**Sodium/calcium exchanger 1 (SLC8A1) in Sus scrofa**

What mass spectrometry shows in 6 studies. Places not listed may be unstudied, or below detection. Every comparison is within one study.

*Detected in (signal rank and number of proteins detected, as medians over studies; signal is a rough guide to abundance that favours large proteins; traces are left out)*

* heart — rank 360 of 1400 (1 study)
* heart left ventricle — rank 770 of 2400 (2 studies, 550 to 1000)
* caudate nucleus — rank 1200 of 5100 (1 study)
* heart — rank 840 of 2400 (1 study)
* cerebral cortex — rank 1300 of 4600 (1 study)
* anterior pituitary cells — rank 4400 of 6400 (1 study)